# SyrP protein, putative (PP_4222) in Pseudomonas putida

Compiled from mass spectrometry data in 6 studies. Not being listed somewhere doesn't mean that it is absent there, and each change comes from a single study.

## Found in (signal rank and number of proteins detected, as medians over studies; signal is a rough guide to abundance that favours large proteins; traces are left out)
  cultured cells | #1100 of 2100 (4 studies, 200 to 1400)

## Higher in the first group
  Pseudomonas putida KT2440 wild-type strain cultures | acetate vs glucose as carbon source | 2x (n=3)
  cells of engineered Pseudomonas putida KT2440 strains | evolved strain LSM1 vs parental strain JE3692, both in glucose minimal medium | quantified only in Evolved glucose (n=4)
  Pseudomonas putida KT2440 engineered strain 2595 | 24 h vs 8 h in tubes | quantified only in tube 24 h (n=3)
  Pseudomonas putida KT2440 engineered strain 2595 | 48 h vs 8 h in tubes | quantified only in tube 48 h (n=3)
  rhamnolipid-producing Pseudomonas putida JAG1 (KT2440 derivative) cells grown in M9 mineral medium | acetate vs glucose as sole carbon source | 4.6x (n=5)